# SKI2, Antiviral helicase SKI2, Saccharomyces cerevisiae

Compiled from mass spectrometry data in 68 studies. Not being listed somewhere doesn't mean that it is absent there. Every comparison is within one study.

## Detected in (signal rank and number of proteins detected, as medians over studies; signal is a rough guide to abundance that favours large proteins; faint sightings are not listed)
• cultured cells; #1200 of 3500 (59 studies, middle half 910 to 1500)
• colonies; #1600 of 2500 (1 study)

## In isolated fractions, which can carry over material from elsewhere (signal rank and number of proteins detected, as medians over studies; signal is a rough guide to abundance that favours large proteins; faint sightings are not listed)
• cultured cells, crude membranes; #300 of 3500 (1 study)
• cultured cells, ribosomes; #270 of 1900 (1 study)
• cultured cells, 78,000 g pellet; #570 of 2800 (1 study)
• cultured cells, chromatin; #720 of 4300 (2 studies, 650 to 790)
• cultured cells, vacuolar membrane; #670 of 2600 (1 study)
• cultured cells, nucleus; #810 of 3400 (1 study)
• cultured cells, insoluble fraction; #800 of 3300 (1 study)
• cultured cells, carbonate-washed membranes; #770 of 2900 (1 study)

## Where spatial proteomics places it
• cytosol; yeast cells

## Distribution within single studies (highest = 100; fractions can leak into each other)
• fractions of cultured cells: crude membranes 100, whole 64, carbonate-washed membranes 45, ER membranes, Rtn1 immunoisolation 20
• fractions of cultured cells: 78,000 g pellet 100, 24,000 g pellet 49, 12,000 g pellet 29, cytosol 28, down to 3,000 g pellet 20

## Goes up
• 42 °C for 30 min vs 25 °C — soluble fraction of Saccharomyces cerevisiae cultures — 1.7x (n=6)
• 37 °C for 60 min vs 25 °C, Hsf1-depleted Msn2/4-deleted cells — Saccharomyces cerevisiae cells — 2.4x (n=3)

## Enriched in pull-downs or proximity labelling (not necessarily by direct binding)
• Prp43-TAP pull-down vs untagged control pull-down — TAP pull-downs from Saccharomyces cerevisiae BY4741 cells grown in YPD — 4.3x (n=4)

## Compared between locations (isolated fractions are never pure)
• Rtn1-isolated ER membranes vs whole cell lysate — Saccharomyces cerevisiae cells expressing Rtn1 bait grown in SCD complete medium — 1.5x lower (n=3)

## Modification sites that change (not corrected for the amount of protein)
• S147 phosphorylation (P35207): nitrogen starvation vs exponential growth, wild type — Saccharomyces cerevisiae wild-type cells grown in synthetic dextrose complete medium — 2.1x higher (n=6)
• S209 phosphorylation (P35207): 8 days of starvation vs exponential growth, both untreated — Saccharomyces cerevisiae cells grown in SD medium — 2.7x lower (n=3)
• T169 phosphorylation (P35207): 8 days of starvation vs exponential growth, both untreated — Saccharomyces cerevisiae cells grown in SD medium — 3.1x higher (n=3)